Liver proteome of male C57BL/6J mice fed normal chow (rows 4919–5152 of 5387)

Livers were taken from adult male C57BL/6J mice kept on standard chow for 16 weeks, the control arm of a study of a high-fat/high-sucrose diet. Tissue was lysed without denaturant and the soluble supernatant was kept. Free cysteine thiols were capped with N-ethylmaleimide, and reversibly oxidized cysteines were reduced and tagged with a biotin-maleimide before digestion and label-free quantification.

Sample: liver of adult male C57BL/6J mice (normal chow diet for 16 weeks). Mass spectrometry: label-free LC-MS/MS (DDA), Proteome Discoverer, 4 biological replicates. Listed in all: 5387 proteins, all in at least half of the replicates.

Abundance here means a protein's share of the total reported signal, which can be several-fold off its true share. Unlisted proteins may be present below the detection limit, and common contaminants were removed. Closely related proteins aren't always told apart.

4919. Hscb, HscB iron-sulfur cluster co-chaperone: 0.52 ppm
4920. Gga2, ADP-ribosylation factor-binding protein GGA2: 0.52 ppm
4921. Adck1, AarF domain-containing protein kinase 1: 0.52 ppm, found in 3 of 4
4922. Inpp5d, Phosphatidylinositol 3,4,5-trisphosphate 5-phosphatase 1: 0.52 ppm, found in 3 of 4
4923. Aox2, Aldehyde oxidase 2: 0.52 ppm, found in 2 of 4
4924. Trp53bp2, Transformation related protein 53 binding protein 2: 0.52 ppm
4925. Fchsd2, F-BAR and double SH3 domains protein 2: 0.52 ppm, found in 3 of 4
4926. Rpap1, RNA polymerase II-associated protein 1: 0.51 ppm
4927. Glce, D-glucuronyl C5-epimerase: 0.51 ppm, found in 3 of 4
4928. Exosc5, Exosome complex component RRP46: 0.51 ppm
4929. Abcc9, ATP-binding cassette sub-family C member 9: 0.51 ppm
4930. Gtf2f2, General transcription factor IIF subunit 2: 0.51 ppm
4931. Suco, AI848100 protein: 0.51 ppm
4932. Tuba8, Tubulin alpha-8 chain: 0.51 ppm, found in 3 of 4
4933. Camk1d, Calcium/calmodulin-dependent protein kinase type 1D: 0.5 ppm, found in 2 of 4
4934. Cpeb2, Cytoplasmic polyadenylation element binding protein 2: 0.5 ppm
4935. Susd2, Sushi domain-containing protein 2: 0.5 ppm
4936. Nrp2, Neuropilin-2: 0.5 ppm
4937. Fbxo21, F-box only protein 21: 0.5 ppm
4938. Cyria, CYFIP-related Rac1 interactor A: 0.5 ppm
4939. Plscr4, Phospholipid scramblase 4: 0.5 ppm
4940. Upf3b, UPF3 regulator of nonsense transcripts homolog B (yeast): 0.5 ppm
4941. Ppp1r18, 2310014H01Rik protein: 0.5 ppm, found in 2 of 4
4942. Fhl1, Four and a half LIM domains 1: 0.5 ppm
4943. Limd2, LIM domain-containing protein 2: 0.5 ppm
4944. Pfkfb2, 6-phosphofructo-2-kinase/fructose-2,6-biphosphatase 2: 0.5 ppm
4945. Ints12, Integrator complex subunit 12: 0.49 ppm
4946. Mndal, Myeloid cell nuclear differentiation antigen-like protein: 0.49 ppm, found in 2 of 4
4947. Iqsec2, IQ motif and Sec7 domain 2: 0.49 ppm, found in 2 of 4
4948. Gabarapl2, Gamma-aminobutyric acid receptor-associated protein-like 2: 0.49 ppm, found in 3 of 4
4949. Mpp7, MAGUK p55 subfamily member 7: 0.49 ppm
4950. Hpn, Hepsin: 0.49 ppm, found in 2 of 4
4951. Wdr45, WD repeat domain phosphoinositide-interacting protein 4: 0.48 ppm
4952. Erbb3, Receptor tyrosine-protein kinase erbB-3: 0.48 ppm
4953. Nek1, NIMA (never in mitosis gene a)-related expressed kinase 1: 0.48 ppm
4954. Tmem143, Transmembrane protein 143: 0.48 ppm
4955. Apol7b, Apolipoprotein L 7b: 0.48 ppm, found in 3 of 4
4956. Glyr1, Cytokine-like nuclear factor N-PAC: 0.48 ppm, found in 3 of 4
4957. Acot11, Acyl-coenzyme A thioesterase 11: 0.48 ppm, found in 3 of 4
4958. Plcd1, Phosphoinositide phospholipase C: 0.47 ppm
4959. Atp8a1, Phospholipid-transporting ATPase: 0.47 ppm
4960. Tubb1, Tubulin beta-1 chain: 0.47 ppm
4961. Fnbp4, Formin binding protein 4: 0.47 ppm
4962. Dmac1, Distal membrane-arm assembly complex protein 1: 0.47 ppm
4963. Anks1, Ankyrin repeat and SAM domain containing 1: 0.47 ppm, found in 3 of 4
4964. Ctu2, Cytoplasmic tRNA 2-thiolation protein 2: 0.47 ppm, found in 3 of 4
4965. Gsk3a, Glycogen synthase kinase-3 alpha: 0.46 ppm, found in 3 of 4
4966. Stag1, Cohesin subunit SA-1: 0.46 ppm, found in 2 of 4
4967. Smpd4, Sphingomyelin phosphodiesterase 4: 0.46 ppm
4968. Cactin, Splicing factor Cactin: 0.46 ppm
4969. Tlcd1, TLC domain-containing protein 1: 0.46 ppm, found in 3 of 4
4970. Fnbp1l, Formin-binding protein 1-like: 0.46 ppm
4971. Inpp4a, phosphatidylinositol-3,4-bisphosphate 4-phosphatase: 0.46 ppm, found in 3 of 4
4972. Sumf1, Formylglycine-generating enzyme: 0.46 ppm, found in 3 of 4
4973. Fcn1, Ficolin-1: 0.46 ppm, found in 3 of 4
4974. Q9GIQ6, MHC class II beta chain A-beta-5: 0.45 ppm
4975. Dapk2, DAP-kinase-related protein 1 beta isoform: 0.45 ppm
4976. Cox7a2l, Cytochrome c oxidase subunit 7A2 like: 0.45 ppm
4977. Tenm3, Teneurin transmembrane protein 3: 0.45 ppm, found in 3 of 4
4978. Ctrb1, Chymotrypsinogen B: 0.45 ppm
4979. Mup21, Major urinary protein 21: 0.45 ppm, found in 3 of 4
4980. Slc4a7, Anion exchange protein: 0.45 ppm
4981. Kdm1a, Lysine-specific histone demethylase: 0.45 ppm
4982. Psd3, Pleckstrin and Sec7 domain containing 3: 0.45 ppm
4983. Arhgef18, Rho/rac guanine nucleotide exchange factor (GEF) 18: 0.45 ppm
4984. Cradd, Death domain-containing protein CRADD: 0.44 ppm, found in 3 of 4
4985. Upp2, Uridine phosphorylase: 0.44 ppm, found in 3 of 4
4986. Spg11, Spatacsin: 0.44 ppm, found in 3 of 4
4987. Gstp2, Glutathione S-transferase P 2: 0.44 ppm
4988. Tgs1, Trimethylguanosine synthase: 0.44 ppm, found in 3 of 4
4989. Ehd2, EH domain-containing protein 2: 0.44 ppm, found in 3 of 4
4990. Ube2v2, Ubiquitin-conjugating enzyme E2 variant 2: 0.43 ppm
4991. Cpne8, Copine-8: 0.43 ppm, found in 2 of 4
4992. Tmem134, Transmembrane protein 134: 0.43 ppm, found in 3 of 4
4993. Mdn1, Midasin: 0.43 ppm
4994. Nars2, Asparaginyl-tRNA synthetase: 0.43 ppm
4995. Ubl5, Ubiquitin-like protein 5: 0.42 ppm
4996. H1-1, Histone H1.1: 0.42 ppm
4997. Tmem186, Transmembrane protein 186: 0.42 ppm, found in 2 of 4
4998. Homer2, Homer protein homolog 2: 0.42 ppm, found in 2 of 4
4999. Hycc1, Family with sequence similarity 126, member A: 0.42 ppm
5000. Scamp3, Secretory carrier-associated membrane protein: 0.42 ppm
5001. Arsg, Arylsulfatase G: 0.42 ppm
5002. Lrrc14, Leucine-rich repeat-containing protein 14: 0.42 ppm, found in 3 of 4
5003. Nfkb1, Nuclear factor NF-kappa-B p105 subunit: 0.42 ppm
5004. Paox, Peroxisomal N1-acetyl-spermine/spermidine: 0.42 ppm
5005. Tor4a, Torsin-4A: 0.41 ppm
5006. Hck, Tyrosine-protein kinase: 0.41 ppm
5007. Ovca2, Esterase OVCA2: 0.41 ppm
5008. Arhgef17, Rho guanine nucleotide exchange factor 17: 0.41 ppm
5009. Ptpra, Receptor-type tyrosine-protein phosphatase alpha: 0.41 ppm
5010. Nup210, Nuclear pore membrane glycoprotein 210: 0.41 ppm
5011. Manea, Glycoprotein endo-alpha-1,2-mannosidase: 0.41 ppm
5012. Zcchc8, Zinc finger CCHC domain-containing protein 8: 0.41 ppm
5013. Nagpa, EGF-like domain-containing protein: 0.41 ppm
5014. Atp9a, Phospholipid-transporting ATPase: 0.41 ppm, found in 3 of 4
5015. Kng2, HMW kininogen-II: 0.4 ppm
5016. Brd8, Bromodomain containing 8: 0.4 ppm
5017. Phka1, Phosphorylase b kinase regulatory subunit: 0.4 ppm
5018. Rin3, Ras and Rab interactor 3: 0.4 ppm
5019. Impa2, Inositol-1-monophosphatase: 0.4 ppm
5020. Qrich1, Glutamine-rich 1: 0.4 ppm
5021. Gnpda2, Glucosamine-6-phosphate deaminase 2: 0.4 ppm, found in 3 of 4
5022. Pou2f1, POU domain protein: 0.4 ppm
5023. Arln, Sarcoplasmic/endoplasmic reticulum calcium ATPase regulator ARLN: 0.39 ppm
5024. Secisbp2l, SECIS binding protein 2-like: 0.39 ppm
5025. Adgre5, Adhesion G protein-coupled receptor E5: 0.39 ppm
5026. Ercc3, General transcription and DNA repair factor IIH helicase/translocase subunit XPB: 0.39 ppm
5027. Mrpl3, Mitochondrial ribosomal protein L3: 0.39 ppm
5028. Phf3, PHD finger protein 3: 0.39 ppm
5029. Fbxo38, F-box only protein 38: 0.39 ppm, found in 2 of 4
5030. Uimc1, BRCA1-A complex subunit RAP80: 0.39 ppm
5031. Phldb3, Pleckstrin homology like domain, family B, member 3: 0.39 ppm, found in 3 of 4
5032. Mto1, Protein MTO1 homolog, mitochondrial: 0.38 ppm, found in 3 of 4
5033. Arhgap31, Rho GTPase-activating protein 31: 0.38 ppm
5034. Crym, Ketimine reductase mu-crystallin: 0.38 ppm, found in 3 of 4
5035. Q8K1F0, Anti-VIPase light chain variable region: 0.38 ppm
5036. Gatb, Glutamyl-tRNA(Gln) amidotransferase subunit B, mitochondrial: 0.38 ppm, found in 3 of 4
5037. Las1l, Ribosomal biogenesis protein LAS1L: 0.37 ppm
5038. Wdr41, WD repeat-containing protein 41: 0.37 ppm
5039. Tgfbrap1, Transforming growth factor-beta receptor-associated protein 1: 0.37 ppm, found in 3 of 4
5040. H2-Q2, MHC class I like protein GS8: 0.37 ppm, found in 3 of 4
5041. Hsd3b2, 3 beta-hydroxysteroid dehydrogenase/Delta 5-->4-isomerase type 2: 0.36 ppm
5042. Wwp1, E3 ubiquitin-protein ligase: 0.36 ppm, found in 2 of 4
5043. Garem1, GRB2-associated and regulator of MAPK protein: 0.36 ppm
5044. Adam17, A disintegrin and metallopeptidase domain 17: 0.36 ppm
5045. Thnsl1, Threonine synthase-like 1: 0.36 ppm, found in 3 of 4
5046. Brd3, Orfx protein: 0.36 ppm, found in 2 of 4
5047. Pus1, Pseudouridine synthase 1: 0.36 ppm
5048. Gpatch1, G patch domain-containing protein 1: 0.36 ppm
5049. Fam241b, Family with sequence similarity 241, member B: 0.36 ppm, found in 3 of 4
5050. Dctpp1, dCTP pyrophosphatase 1: 0.36 ppm, found in 3 of 4
5051. Entpd8, Ectonucleoside triphosphate diphosphohydrolase 8: 0.35 ppm
5052. Ehbp1l1, EH domain binding protein 1-like 1: 0.35 ppm
5053. Guf1, Translation factor Guf1, mitochondrial: 0.35 ppm, found in 3 of 4
5054. Map3k20, Mitogen-activated protein kinase kinase kinase 20: 0.35 ppm
5055. Cc2d1a, Coiled-coil and C2 domain-containing protein 1A: 0.34 ppm, found in 3 of 4
5056. Trmt1, tRNA (guanine(26)-N(2))-dimethyltransferase: 0.34 ppm
5057. ARHGAP18, ARHGAP18: 0.34 ppm
5058. Zbtb33, Zinc finger and BTB domain containing 33: 0.34 ppm, found in 3 of 4
5059. Snrpc, U1 small nuclear ribonucleoprotein C: 0.34 ppm, found in 2 of 4
5060. Bcar3, Breast cancer anti-estrogen resistance protein 3 homolog: 0.34 ppm, found in 3 of 4
5061. Cebpa, CCAAT/enhancer-binding protein alpha: 0.34 ppm
5062. Casp9, Casp9 protein: 0.33 ppm, found in 3 of 4
5063. Carm1, Histone-arginine methyltransferase CARM1: 0.33 ppm
5064. Wdr5, WD repeat-containing protein 5: 0.33 ppm
5065. Nup133, Nucleoporin Nup133/Nup155-like C-terminal domain-containing protein: 0.33 ppm
5066. Surf6, Ribosomal RNA-processing protein 14/surfeit locus protein 6 C-terminal domain-containing protein: 0.33 ppm, found in 3 of 4
5067. Lyve1, Lymphatic vessel endothelial hyaluronic acid receptor 1: 0.33 ppm
5068. Llgl2, LLGL2 scribble cell polarity complex component: 0.33 ppm
5069. Ankrd52, Serine/threonine-protein phosphatase 6 regulatory ankyrin repeat subunit C: 0.33 ppm
5070. Igfbp7, Insulin-like growth factor binding protein 7: 0.33 ppm, found in 3 of 4
5071. Men1, Menin: 0.33 ppm, found in 3 of 4
5072. Arhgef26, Rho guanine nucleotide exchange factor (GEF) 26: 0.33 ppm
5073. Eipr1, EARP and GARP complex-interacting protein 1: 0.32 ppm, found in 3 of 4
5074. Mcur1, Mitochondrial calcium uniporter regulator 1: 0.32 ppm, found in 3 of 4
5075. Cyp2a22, Cytochrome P450: 0.32 ppm, found in 3 of 4
5076. Prkg1, cGMP-dependent protein kinase 1: 0.32 ppm
5077. Ddhd1, DDHD domain containing 1: 0.32 ppm
5078. Znf318, Zinc finger protein 318: 0.32 ppm, found in 3 of 4
5079. Coa6, Cytochrome c oxidase assembly factor 6 homolog: 0.31 ppm
5080. Ccdc137, Coiled-coil domain-containing protein 137: 0.31 ppm
5081. Polb, DNA polymerase beta: 0.31 ppm, found in 2 of 4
5082. Ralgapb, B230339M05Rik protein: 0.31 ppm, found in 3 of 4
5083. Sema4a, Semaphorin-4A: 0.31 ppm, found in 3 of 4
5084. Setd2, Histone-lysine N-methyltransferase SETD2: 0.31 ppm, found in 3 of 4
5085. Cyth3, Cytohesin-3: 0.31 ppm
5086. Bltp3b, Bridge-like lipid transfer protein family member 3B: 0.31 ppm, found in 2 of 4
5087. Oxct1, Succinyl-CoA:3-ketoacid-coenzyme A transferase: 0.31 ppm, found in 2 of 4
5088. Praf2, PRA1 family protein 2: 0.31 ppm, found in 2 of 4
5089. Peak1, Inactive tyrosine-protein kinase PEAK1: 0.31 ppm
5090. Aar2, Protein AAR2 homolog: 0.3 ppm
5091. Actbl2, Beta-actin-like protein 2: 0.3 ppm, found in 3 of 4
5092. Mst1, Hepatocyte growth factor-like protein: 0.3 ppm
5093. Sh3bgrl2, SH3 domain-binding glutamic acid-rich-like protein: 0.3 ppm, found in 2 of 4
5094. Fam20b, Glycosaminoglycan xylosylkinase: 0.29 ppm, found in 2 of 4
5095. Xrcc4, X-ray repair complementing defective repair in Chinese hamster cells 4: 0.29 ppm, found in 2 of 4
5096. Papss1, Bifunctional 3'-phosphoadenosine 5'-phosphosulfate synthase 1: 0.29 ppm
5097. Exosc8, MKIAA4013 protein: 0.29 ppm, found in 2 of 4
5098. Mthfr, Methylenetetrahydrofolate reductase: 0.29 ppm, found in 3 of 4
5099. Rfk, Riboflavin kinase: 0.29 ppm
5100. Abcb1a, ATP-dependent translocase ABCB1: 0.29 ppm
5101. Npc2, NPC intracellular cholesterol transporter 2: 0.29 ppm
5102. Plin4, Perilipin-4: 0.29 ppm
5103. Fhip1b, FHF complex subunit HOOK interacting protein 1B: 0.29 ppm, found in 3 of 4
5104. Pold2, DNA polymerase delta subunit 2: 0.28 ppm
5105. Zwint, Outer kinetochore KNL1 complex subunit ZWINT: 0.28 ppm, found in 3 of 4
5106. Adipor1, Adiponectin receptor protein 1: 0.28 ppm
5107. Ighv1-26, Immunoglobulin heavy variable 1-26: 0.28 ppm, found in 2 of 4
5108. Specc1, Cytospin-B: 0.28 ppm, found in 3 of 4
5109. Chd1, Chromodomain-helicase-DNA-binding protein 1: 0.28 ppm, found in 3 of 4
5110. Nup98, Nuclear pore complex protein Nup98-Nup96: 0.28 ppm, found in 2 of 4
5111. Smpd3, Sphingomyelin phosphodiesterase 3: 0.27 ppm, found in 3 of 4
5112. Usp40, Ubiquitin carboxyl-terminal hydrolase 40: 0.27 ppm, found in 3 of 4
5113. Krt19, Keratin, type I cytoskeletal 19: 0.27 ppm, found in 3 of 4
5114. Lratd2, LRAT domain containing 1: 0.27 ppm
5115. Nhej1, Non-homologous end-joining factor 1: 0.27 ppm, found in 3 of 4
5116. Cdk2ap2, Cyclin-dependent kinase 2-associated protein 2: 0.27 ppm, found in 3 of 4
5117. Lsm6, U6 snRNA-associated Sm-like protein LSm6: 0.27 ppm
5118. H2-Ab1, MHC class II antigen A beta 1: 0.27 ppm, found in 3 of 4
5119. Plxna2, Plexin-A2: 0.27 ppm
5120. Ireb2, Iron-responsive element-binding protein 2: 0.26 ppm, found in 2 of 4
5121. Wipf3, WAS/WASL-interacting protein family member 3: 0.26 ppm, found in 3 of 4
5122. Zfpl1, Zinc finger protein-like 1: 0.26 ppm
5123. Lamc1, Laminin, gamma 1: 0.26 ppm, found in 3 of 4
5124. Bltp1, Bridge-like lipid transfer protein family member 1: 0.26 ppm, found in 3 of 4
5125. Rsrc2, Arginine/serine-rich coiled-coil 2: 0.26 ppm, found in 3 of 4
5126. Entpd2, Ectonucleoside triphosphate diphosphohydrolase 2: 0.26 ppm
5127. Smcr8, Guanine nucleotide exchange protein SMCR8: 0.26 ppm, found in 3 of 4
5128. Ncdn, Neurochondrin: 0.26 ppm, found in 3 of 4
5129. Mta1, Metastasis-associated protein MTA1 isoform 11: 0.25 ppm
5130. Rfc1, Replication factor C subunit 1: 0.25 ppm
5131. Bcar1, SH3 domain-containing protein: 0.25 ppm
5132. Dnajc16, DnaJ homolog subfamily C member 16: 0.25 ppm
5133. Tnfaip8, Tumor necrosis factor alpha-induced protein 8: 0.25 ppm
5134. Igkv12-41, Immunoglobulin kappa chain variable 12-41: 0.25 ppm
5135. Crygn, Gamma-crystallin N: 0.25 ppm
5136. Ube2e2, Ubiquitin-conjugating enzyme E2 E2: 0.25 ppm, found in 3 of 4
5137. Ace, Angiotensin-converting enzyme: 0.24 ppm
5138. S1pr1, Sphingosine 1-phosphate receptor 1: 0.24 ppm
5139. C2, Complement C2: 0.24 ppm, found in 2 of 4
5140. Ppil3, Peptidyl-prolyl cis-trans isomerase-like 3: 0.24 ppm, found in 3 of 4
5141. Akr1b7, Aldo-keto reductase family 1 member B7: 0.24 ppm
5142. Adgrf5, Adhesion G protein-coupled receptor F5: 0.24 ppm, found in 3 of 4
5143. Fam76a, Protein FAM76A: 0.24 ppm
5144. Dnajc9, DnaJ homolog subfamily C member 9: 0.24 ppm, found in 3 of 4
5145. Sgpp1, Phosphatidic acid phosphatase type 2/haloperoxidase domain-containing protein: 0.24 ppm, found in 3 of 4
5146. Atp2b2, Calcium-transporting ATPase: 0.24 ppm
5147. Bnip3l, BCL2/adenovirus E1B 19 kDa protein-interacting protein 3-like: 0.23 ppm
5148. Pnpla7, Patatin-like phospholipase domain-containing protein 7: 0.23 ppm
5149. Habp2, Factor VII-activating protease: 0.23 ppm
5150. Robo1, Roundabout guidance receptor 1: 0.23 ppm, found in 3 of 4
5151. Card19, CARD domain-containing protein: 0.23 ppm
5152. Sirt1, Sir2alpha: 0.23 ppm, found in 3 of 4